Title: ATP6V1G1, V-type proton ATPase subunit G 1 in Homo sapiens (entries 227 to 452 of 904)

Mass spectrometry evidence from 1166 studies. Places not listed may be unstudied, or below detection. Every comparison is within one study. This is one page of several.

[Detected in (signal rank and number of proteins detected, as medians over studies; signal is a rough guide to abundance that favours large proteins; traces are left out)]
* CD8+ CAR-T cells; no. 1600 of 6400 (1 study)
* T47D cells; no. 1300 of 3800 (7 studies, 560 to 2000)
* mesenchymal stem cells; no. 1500 of 5100 (4 studies, 630 to 1800)
* HAP1 cells; no. 1700 of 7100 (10 studies, middle half 1500 to 2600)
* Huh7 cells; no. 1800 of 7200 (11 studies, middle half 1100 to 2400)
* HEK293T cells (Homo sapiens with Human immunodeficiency virus 1); no. 620 of 890 (1 study)
* kidney organoids; no. 1300 of 3800 (2 studies, 1200 to 1400)
* K562 cells; no. 1600 of 6200 (17 studies, middle half 1200 to 2800)
* platelets; no. 1200 of 3500 (5 studies, 940 to 2000)
* HUVEC-CS cells; no. 1600 of 5900 (1 study)
* bronchoalveolar lavage fluid; no. 630 of 910 (3 studies, 140 to 2100)
* RD cells; no. 1800 of 7700 (2 studies, 1300 to 2400)
* mature scar; no. 790 of 1400 (1 study)
* soleus muscle; no. 1400 of 4700 (2 studies, 1400 to 1500)
* imBMEP-A cells; no. 1200 of 3500 (1 study)
* NCI-H1650 cells; no. 1200 of 3300 (1 study)
* thyroid gland; no. 1400 of 4100 (2 studies, 1000 to 1700)
* HBEC3-KT cells; no. 1400 of 4600 (1 study)
* renal proximal tubular epithelial cells; no. 1700 of 6400 (1 study)
* SUM159PT cells; no. 1600 of 6000 (4 studies, 1200 to 3800)
* luminal progenitor cells; no. 1600 of 5800 (1 study)
* drain fluid; no. 810 of 1500 (1 study)
* subcutaneous adipose tissue; no. 1500 of 4800 (2 studies, 1200 to 1700)
* occipital artery; no. 1400 of 4200 (1 study)
* T cells; no. 1300 of 3700 (5 studies, 990 to 2200)
* HMy2.C1R cells; no. 1900 of 7700 (1 study)
* neural stem cells; no. 1900 of 8400 (2 studies, 1900 to 2000)
* epithelium overlying fibroblastic foci; no. 1100 of 2500 (1 study)
* Jurkat cells; no. 1600 of 5900 (18 studies, middle half 1000 to 1900)
* midbrain organoids; no. 1100 of 2500 (1 study)
* pancreatic cancer cell lines; no. 1300 of 3500 (1 study)
* 22Rv1 cells; no. 1500 of 5100 (8 studies, middle half 1400 to 1700)
* renal proximal tubular epithelial cells (Homo sapiens with BK polyomavirus); no. 1700 of 6400 (1 study)
* thrombus; no. 1000 of 2300 (1 study)
* U2OS cells; no. 1700 of 6400 (11 studies, middle half 1000 to 2400)
* BeWo b30 cells; no. 1400 of 4000 (1 study)
* H9 embryonic stem cells; no. 1500 of 4600 (1 study)
* MV4-11 cells; no. 1700 of 6300 (6 studies, 510 to 2100)
* iPSC-derived cardiomyocyte differentiation culture; no. 1400 of 4400 (1 study)
* choroid plexus organoids; no. 1700 of 6300 (1 study)
* myoblasts; no. 1300 of 3400 (1 study)
* coronary artery endothelial cells; no. 1500 of 4700 (3 studies, 1200 to 1600)
* blood platelets; no. 960 of 1900 (1 study)
* LNCaP cells; no. 1700 of 6000 (7 studies, 910 to 2900)
* macrophages; no. 1300 of 3600 (2 studies, 300 to 2300)
* AMO-1 cells; no. 1400 of 3900 (2 studies, 1000 to 1800)
* peripheral blood leukemia cells; no. 1600 of 5600 (3 studies, 1600 to 2400)
* 143B cells; no. 1500 of 4500 (1 study)
* H1975 cells; no. 1200 of 3000 (1 study)
* SK-HEP-1 cells; no. 1300 of 3600 (1 study)
* intermediate monocytes; no. 1400 of 4100 (1 study)
* RPE1 cells; no. 1400 of 3800 (4 studies, 1200 to 2900)
* epidermal keratinocytes; no. 1200 of 2900 (3 studies, 830 to 2500)
* HFF-1 cells (Homo sapiens with Monkeypox virus); no. 1200 of 3000 (1 study)
* CaOV3 cells; no. 1600 of 5000 (1 study)
* SKM-1 cells; no. 1700 of 6000 (1 study)
* CD4+ T cells; no. 1900 of 7700 (2 studies, 820 to 3100)
* MM6 cells; no. 1700 of 5900 (1 study)
* AML blasts; no. 1600 of 5000 (1 study)
* colorectal adenoma; no. 1600 of 5200 (2 studies, 1400 to 1800)
* NUGC-4 cells; no. 1100 of 2300 (1 study)
* iPSC-derived cardiomyocytes; no. 1800 of 6400 (4 studies, 1400 to 2500)
* myoblasts (Homo sapiens with Zika virus); no. 1300 of 3300 (1 study)
* uterine fluid; no. 1100 of 2400 (1 study)
* MOLM-13 cells; no. 1700 of 5800 (3 studies, 1100 to 1900)
* oocytes; no. 980 of 1900 (1 study)
* synovial fibroblasts; no. 1400 of 4100 (2 studies, 1000 to 1800)
* NLF cells; no. 1400 of 3600 (1 study)
* glioblastoma stem cells; no. 1300 of 3400 (1 study)
* peripheral blood AML blasts; no. 1700 of 5500 (1 study)
* trigeminal ganglion; no. 1100 of 2300 (1 study)
* alveolar type 2 epithelial cells; no. 1200 of 2600 (1 study)
* CuFi-5 cells; no. 1400 of 3700 (1 study)
* trophoblast stem cells; no. 1700 of 5200 (2 studies, 940 to 2400)
* duodenum; no. 880 of 1500 (1 study)
* ML-2 cells; no. 1800 of 5800 (1 study)
* A375R cells; no. 1700 of 5600 (1 study)
* ovarian carcinoma; no. 1500 of 4400 (1 study)
* OCI-AML5 cells; no. 1800 of 5900 (1 study)
* skin; no. 1400 of 3600 (8 studies, middle half 700 to 1800)
* HepG2 cells; no. 1700 of 5700 (20 studies, middle half 1400 to 2200)
* HFF-1 cells; no. 1600 of 4700 (4 studies, 280 to 2000)
* SU-DIPGXIII cells; no. 1200 of 2600 (1 study)
* HEK293T cells; no. 1700 of 5500 (36 studies, middle half 1000 to 2500)
* KCNR cells; no. 2200 of 8700 (1 study)
* KM12 cells; no. 1700 of 5500 (2 studies, 1100 to 2300)
* DAOY cells; no. 1800 of 5900 (2 studies, 1500 to 2100)
* induced pluripotent stem cells; no. 2000 of 7300 (17 studies, middle half 1600 to 2300)
* pancreatic tumor; no. 2100 of 8200 (2 studies, 1100 to 3200)
* colon cancer cells; no. 1800 of 6100 (1 study)
* Panc-1 cells; no. 1900 of 6200 (6 studies, 930 to 3300)
* lung tumor; no. 1600 of 4700 (5 studies, 1000 to 2500)
* MCF10A cells; no. 1900 of 6300 (7 studies, 1200 to 3600)
* bone marrow mesenchymal stem cells; no. 980 of 1700 (1 study)
* UPMD2 cells; no. 1300 of 3200 (1 study)
* spleen; no. 1300 of 3200 (1 study)
* breast cell lines; no. 1200 of 2300 (1 study)
* EOL-1 cells; no. 1800 of 5900 (1 study)
* temporal cortex; no. 1700 of 4800 (2 studies, 1300 to 2000)
* intervertebral disc (Homo sapiens with Mycobacterium tuberculosis); no. 890 of 1400 (1 study)
* transplanted colon organoids; no. 1600 of 4700 (1 study)
* myotubes; no. 1400 of 3700 (2 studies, 1100 to 1800)
* primary hepatocytes; no. 1800 of 5400 (2 studies, 1700 to 1800)
* keratinocytes; no. 1500 of 4000 (5 studies, 920 to 2600)
* HT-29 cells; no. 2000 of 7100 (6 studies, 1200 to 2800)
* ovarian tumor; no. 2100 of 7300 (3 studies, 1600 to 2400)
* hepatocyte spheroids; no. 1500 of 3700 (1 study)
* skeletal muscle myotubes; no. 1400 of 3400 (2 studies, 790 to 2000)
* peripheral blood leukocytes; no. 1500 of 4100 (1 study)
* SaOS-2 cells; no. 1800 of 5400 (2 studies, 1000 to 2500)
* prostate; no. 1700 of 4700 (2 studies, 1300 to 2000)
* hippocampal graft (Homo sapiens with Mus musculus); no. 2100 of 7600 (1 study)
* U251 cells; no. 1800 of 5400 (3 studies, 840 to 2500)
* U1 cells (Homo sapiens with Human immunodeficiency virus 1); no. 2000 of 6400 (1 study)
* SGBS preadipocytes; no. 1200 of 2600 (1 study)
* PC-3 cells; no. 2000 of 6900 (7 studies, 1100 to 3000)
* A549 cells; no. 1900 of 6300 (25 studies, middle half 1100 to 3300)
* THP-1 cells (Homo sapiens with Mycobacterium marinum); no. 1400 of 3100 (1 study)
* prostate tumor orthograft (Homo sapiens with Mus musculus); no. 1300 of 3000 (1 study)
* ARPE-19 cells; no. 2000 of 6600 (2 studies, 1200 to 2800)
* fibroblastic foci; no. 1100 of 2000 (2 studies, 840 to 1400)
* lung microvascular endothelial cells; no. 1700 of 4600 (1 study)
* A549 cells (Homo sapiens with Severe acute respiratory syndrome coronavirus 2); no. 1700 of 4500 (3 studies, 1600 to 4200)
* RPMI-8226 cells; no. 2000 of 6200 (2 studies, 1900 to 2100)
* A2780 cells; no. 2200 of 7300 (3 studies, 1800 to 2800)
* HFE145 cells; no. 1200 of 2400 (1 study)
* Ramos cells; no. 1700 of 4500 (5 studies, 1300 to 3300)
* olfactory neuroepithelial cells; no. 1400 of 2900 (1 study)
* blood; no. 1500 of 3400 (1 study)
* ME-1 cells; no. 1900 of 5800 (1 study)
* KG-1a cells; no. 2000 of 6000 (1 study)
* AC16 cells (Homo sapiens with Severe acute respiratory syndrome coronavirus 2); no. 1700 of 4400 (1 study)
* pancreatic duct-like organoids; no. 1800 of 5200 (2 studies, 1600 to 2100)
* proximal tubular epithelial cells; no. 2000 of 6400 (1 study)
* stem cell-derived islets; no. 1800 of 4700 (1 study)
* placenta; no. 1200 of 2100 (2 studies, 1000 to 1300)
* B-ALL cells; no. 1100 of 1800 (1 study)
* internal thoracic artery endothelial cells; no. 1400 of 3000 (1 study)
* cerebral organoids; no. 2000 of 6100 (7 studies, 1300 to 2700)
* U937 cells; no. 1900 of 5400 (6 studies, 420 to 3100)
* 92-1 cells; no. 1400 of 2900 (1 study)
* OCI-AML3 cells; no. 1700 of 4300 (3 studies, 1300 to 2100)
* OE19 cells; no. 1500 of 3200 (1 study)
* pericytes (Homo sapiens with Severe acute respiratory syndrome coronavirus 2); no. 2100 of 6500 (1 study)
* pericytes (Homo sapiens with Human immunodeficiency virus 1 with Severe acute respiratory syndrome coronavirus 2); no. 2100 of 6500 (1 study)
* SCaBER cells; no. 1900 of 5400 (1 study)
* adrenal gland; no. 2100 of 6300 (3 studies, 960 to 2200)
* granulosa cells; no. 1700 of 4000 (4 studies, 1500 to 2500)
* thymus; no. 1400 of 3100 (1 study)
* medulloblastoma; no. 2300 of 7700 (2 studies, 1600 to 3000)
* honeycomb cyst airway; no. 1600 of 3500 (1 study)
* high-grade glioma; no. 1500 of 3500 (2 studies, 1500 to 1600)
* articular chondrocytes; no. 2200 of 7200 (1 study)
* H4 neuroglioma cells; no. 1500 of 3500 (1 study)
* temporal artery; no. 1700 of 4200 (1 study)
* skeletal muscle; no. 1600 of 3700 (4 studies, 1100 to 1700)
* myocardium; no. 2000 of 6000 (1 study)
* A375 cells; no. 2000 of 6000 (10 studies, middle half 1600 to 2600)
* pancreatic islets; no. 1800 of 4700 (3 studies, 450 to 2500)
* Hs 766T cells; no. 1400 of 2700 (1 study)
* LN-18 cells; no. 1300 of 2300 (1 study)
* left ventricle; no. 2000 of 5600 (4 studies, 1800 to 2400)
* KGN cells; no. 1800 of 4600 (2 studies, 1500 to 2100)
* rectal cancer; no. 1700 of 4000 (1 study)
* H226 cells; no. 1500 of 3100 (1 study)
* left atrium; no. 1900 of 5300 (1 study)
* Kasumi-1 cells; no. 1800 of 4500 (3 studies, 1600 to 2200)
* DLD-1 cells; no. 1800 of 4600 (7 studies, 1300 to 2500)
* foreskin fibroblasts; no. 1500 of 3000 (3 studies, 1000 to 1600)
* BJ-5ta cells; no. 2100 of 6400 (1 study)
* MAST109 cells; no. 2500 of 8700 (1 study)
* iPSC-derived astrocytes; no. 2200 of 6900 (3 studies, 1100 to 2300)
* cardiac microtissue; no. 1500 of 3300 (1 study)
* iPSC-derived neural stem cells; no. 1000 of 1500 (1 study)
* A549-ACE2 cells; no. 2000 of 5700 (3 studies, 1900 to 3800)
* HFF-1 cells (Homo sapiens with Human betaherpesvirus 5); no. 1900 of 5100 (1 study)
* BT-549 cells; no. 2100 of 5900 (4 studies, 1700 to 4100)
* SUP-T1 cells; no. 1400 of 2700 (2 studies, 890 to 1900)
* dental pulp stem cells; no. 1800 of 4400 (1 study)
* adipose-derived stem cells; no. 1500 of 3100 (1 study)
* SK-N-BE(2) cells; no. 2200 of 6600 (2 studies, 1700 to 2700)
* enteroids; no. 2200 of 6300 (1 study)
* urine; no. 1300 of 2200 (3 studies, 1100 to 1500)
* hippocampus; no. 1800 of 4200 (3 studies, 1500 to 1800)
* HepaRG cells; no. 1300 of 2200 (2 studies, 1200 to 1400)
* liver spheroids; no. 2100 of 5900 (1 study)
* breast; no. 2200 of 6600 (2 studies, 2000 to 2500)
* MCF-7 cells; no. 1900 of 4600 (26 studies, middle half 1200 to 2500)
* CA1 region of hippocampus; no. 2000 of 5300 (1 study)
* HCT116 cells; no. 2100 of 5700 (26 studies, middle half 1800 to 2900)
* skin tumor; no. 2200 of 6500 (1 study)
* SW48 cells; no. 1600 of 3400 (1 study)
* bone marrow mesenchymal stromal cells; no. 1900 of 4800 (2 studies, 1900 to 2000)
* colorectal cancer organoids; no. 2200 of 6400 (1 study)
* RKO cells; no. 2100 of 5600 (8 studies, middle half 1600 to 2600)
* cultured cancer cells; no. 2600 of 8300 (1 study)
* PLB-985 cells; no. 2200 of 5900 (1 study)
* heart left ventricle; no. 2100 of 5600 (2 studies, 1600 to 2600)
* RCC4 cells; no. 2300 of 6300 (1 study)
* B cells; no. 2000 of 4900 (2 studies, 560 to 3400)
* small airway; no. 1500 of 2600 (1 study)
* epidermis; no. 1200 of 1800 (2 studies, 600 to 1800)
* glioblastoma tumor; no. 1600 of 3100 (1 study)
* A549 cells (Homo sapiens with Human adenovirus C serotype 5); no. 2100 of 5600 (1 study)
* iPSC-derived podocytes; no. 1700 of 3400 (1 study)
* Burkitt lymphoma tumor; no. 2000 of 4900 (1 study)
* liver; no. 2000 of 4800 (16 studies, middle half 1800 to 2500)
* QH cells; no. 1700 of 3500 (1 study)
* brain; no. 2000 of 4900 (4 studies, 1200 to 3000)
* brown adipocytes; no. 1600 of 3100 (1 study)
* ALL-SIL cells; no. 1700 of 3300 (1 study)
* low-grade serous ovarian carcinoma cell lines; no. 2100 of 5500 (1 study)
* dermal lymphatic endothelial cells; no. 2000 of 4600 (1 study)
* Mast97 cells; no. 2700 of 8700 (1 study)
* endothelial cells; no. 1900 of 4300 (1 study)
* OVCAR-8 cells; no. 2300 of 6000 (1 study)
* Expi293F cells; no. 1700 of 3400 (1 study)
* thyroid; no. 1300 of 1900 (1 study)
* A549-ACE2 cells (Homo sapiens with Severe acute respiratory syndrome coronavirus 2); no. 2200 of 5700 (3 studies, 2000 to 3900)
* SET-2 cells; no. 2300 of 5900 (1 study)
* Huh1 cells; no. 2300 of 5900 (2 studies, 2100 to 2400)
* MDA-MB-468 cells; no. 2400 of 6700 (3 studies, 1400 to 3200)
* HL-60 cells; no. 2200 of 5500 (4 studies, 1300 to 3500)
* HPNE cells; no. 2100 of 4900 (1 study)
* head and neck squamous cell carcinoma tumor; no. 2900 of 9200 (1 study)
* MDA-MB-231 cells; no. 2100 of 5000 (26 studies, middle half 1400 to 2800)